I79_011108 14-3-3 protein eta, Cricetulus griseus [G3HK90]

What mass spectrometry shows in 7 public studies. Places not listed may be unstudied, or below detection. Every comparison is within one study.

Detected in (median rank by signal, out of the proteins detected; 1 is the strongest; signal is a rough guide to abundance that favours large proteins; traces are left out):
CHO-K1 cells [no. 320 of 3000 (5 studies, 200 to 660)]
CHO-K1GS cells [no. 1300 of 4700 (1 study)]

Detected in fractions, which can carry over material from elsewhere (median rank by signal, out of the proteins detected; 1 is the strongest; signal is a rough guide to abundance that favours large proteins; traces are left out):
CHO cells, culture medium [no. 370 of 1400 (1 study)]
CHO cells, subcellular fractions pooled [no. 1200 of 4600 (1 study)]

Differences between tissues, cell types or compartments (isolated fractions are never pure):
small extracellular vesicles vs soluble host cell protein, late death phase [Cricetulus griseus CHO-K1 cells]: quantified only in EV late death (n=2)